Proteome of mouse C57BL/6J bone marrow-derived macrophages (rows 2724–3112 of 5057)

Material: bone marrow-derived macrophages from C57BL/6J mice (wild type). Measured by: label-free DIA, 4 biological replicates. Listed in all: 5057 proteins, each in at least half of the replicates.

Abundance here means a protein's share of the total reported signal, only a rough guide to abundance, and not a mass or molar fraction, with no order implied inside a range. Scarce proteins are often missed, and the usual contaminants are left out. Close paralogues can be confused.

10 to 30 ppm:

• Abca3
• Abcb1b/Abcb1a
• Abcb7
• Abcc3
• Abhd4
• Acaca
• Acad10
• Acap2
• Acbd5
• Ada
• Adi1
• Adnp
• Agpat5
• Ahctf1
• Ahcyl1
• Akt1
• Alkbh3
• Alkbh5
• Aoah
• Ap1g2
• Ap1s2
• App
• Arfgap3
• Arfgef2
• Arhgap12
• Arid1a
• Ascc1
• Aurkaip1
• Bag1
• Birc6
• Bnip1
• Bsg
• Bst2
• Ca13
• Camk2g
• Carhsp1
• Cbr4
• Cc2d1a
• Ccdc12
• Ccs
• Cd72
• Cdc42bpb
• Cdc73
• Cdk11b
• Cdk5rap3
• Cebpb
• Cfap20
• Cic
• Cisd1
• Cisd2
• Clec12a
• Clip2
• Clpx
• Cmpk2
• Cmtr1
• Cnot3
• Cnot9
• Coasy
• Cog1
• Commd1
• Commd10
• Comtd1
• Coq7
• Cpsf1
• Crlf2
• Crot
• Cryz
• Csf1
• Ctcf
• Ctdp1
• Cul3
• Cwc22
• Dad1
• Dcaf8
• Dck
• Dctn6
• Ddhd2
• Ddx18
• Ddx27
• Ddx54
• Dnaja3
• Dnajc1
• Dnase1l1
• Dnph1
• Dtnbp1
• Efr3a
• Egln1
• Eif2b2
• Eif2b4
• Elf1
• Elp1
• Emc3
• Eml2
• Eml4
• Erbin
• Ermp1
• Evi2a
• Exosc5
• Exosc8
• Fam210a
• Fam234a
• Fam32a
• Far1
• Fip1l1
• Fli1
• Flnb
• Fn1
• Fnbp1l
• Fundc2
• Gatd1
• Gbp3
• Gde1
• Gdpd1
• Gfpt1
• Glipr1
• Glipr2
• Gnl1
• Golim4
• Golm1
• Gopc
• Gosr1
• Grwd1
• Gstk1
• Gtf2b
• Hacd3
• Hars2
• Hdac1
• Hdhd2
• Hebp1
• Hectd3
• Hexim1
• Hnmt
• Hnrnph2
• Hpf1
• Hspa14
• Htatsf1
• Huwe1
• Ifngr1
• Igf1
• Ilf2
• Ilkap
• Ilvbl
• Itga4
• Itgax
• Iws1
• Jak1
• Kcmf1
• Kdm1a
• Kiaa0513
• Kiaa1671
• Kif13a
• Kif3a
• Kpna2
• Lancl1
• Larp7
• Lars2
• Lemd3
• Letmd1
• Lgals8
• Lig1
• Lilrb4a
• Limd1
• Lpcat1
• Lrrc40
• Lyar
• Mad1l1
• Man1a2
• Map2k3
• Map3k3
• Mccc1
• Mcee
• Mcrip1
• Mecp2
• Med25
• Mepce
• Mfsd10
• Mgat1
• Mgat2
• Micu2
• Mms19
• Morf4l1
• Morf4l2
• Mpc1
• Mre11
• Mrpl11
• Mrpl14
• Mrpl18
• Mrpl27
• Mrpl28
• Mrpl45
• Mrpl46
• Mrpl47
• Mrps15
• Mrps25
• Mrps26
• Mrps33
• Msh6
• Msto1
• Mta3
• Mthfs
• Mtor
• Mtr
• Myd88
• Myh14/Myh9
• Naa20
• Naa25
• Nab2
• Nat10
• Ncbp1
• Ncbp2
• Ndc1
• Ndufb1
• Ndufs2
• Nelfa
• Nelfb
• Nelfe
• Nfyb
• Nhp2
• Nit1
• Nit2
• Nkiras2
• Nme3
• Nob1
• Nop10
• Npepl1
• Nudt16l1
• Nudt9
• Nup107
• Nup58
• Oas3
• Odr4
• Ormdl2
• Ostc
• Otud4
• Papss2
• Parp14
• Parvb
• Parvg
• Pde6d
• Pdhx
• Pdpr
• Pex16
• Pgap1
• Pigk
• Pigt
• Pitpnb
• Plcb3
• Plod1
• Plrg1
• Plscr3
• Plxnc1
• Pofut2
• Poglut3
• Polr2f
• Pom121
• Ppil2
• Ppp2r5e
• Prorsd1
• Psd4
• Psme3ip1
• Ptp4a2/Ptp4a1
• Pts
• Pum1
• Pum2
• Pxk
• Q8R3Y5 (Uncharacterized protein C19orf47 homolog)
• Rabep1
• Rabgap1
• Rad50
• Ralgapb
• Rbbp5
• Rbm10
• Rbm22
• Rbm27
• Rbm28
• Rbpj
• Rcn2
• Rdh14
• Reep3
• Reps1
• Rida
• Rigi
• Rilpl2
• Riok3
• Riox2
• Rnasel
• Rnaset2a/Rnaset2b
• Rnf40
• Rnf5
• Rpf2
• Rragc
• Rrp12
• Rrp8
• Rsl24d1
• Sco1
• Scyl1
• Scyl2
• Sdf2
• Sec23ip
• Sec61g
• Septin8
• Shc1
• Shq1
• Siae
• Slc12a6
• Slc1a5
• Slc25a45
• Slc39a11
• Slc44a1
• Slfn5
• Slx9
• Smn1
• Sms
• Snapin
• Snrpg
• Snx18
• Snx29
• Spart
• Spast
• Spns1
• Srp19
• Ssr4
• Stag2
• Stat2
• Stau1
• Sting1
• Stk11ip
• Stk38
• Stx16
• Stx5
• Stxbp1
• Supt4h1a/Supt4h1b
• Supt6h
• Surf1
• Syap1
• Sympk
• Syne3
• Szrd1
• Taok1
• Tars2
• Tbc1d4
• Tbl2
• Tbl3
• Thoc2
• Thumpd3
• Thyn1
• Tle3
• Tmem230
• Tmem65
• Tmlhe
• Tnpo3
• Tomm22
• Tomm40
• Top2a
• Tp53bp1
• Tpcn2
• Trafd1
• Trappc13
• Trappc2l
• Trnt1
• Tsr1
• Uba3
• Ubac2
• Ubfd1
• Uhrf1
• Unc45a
• Uqcrh
• Usf2
• Usp15
• Usp19
• Utp18
• Vps33b
• Vps35l
• Vps41
• Vrk2
• Wdr77
• Wtap
• Wwp2
• Yif1b
• Yipf4
• Zc3h11a
• Zc3h18
• Zc3h4
• Zc3hc1
• Zdhhc20
• Zfyve19
• Znrd2
• Zwint
• Zzef1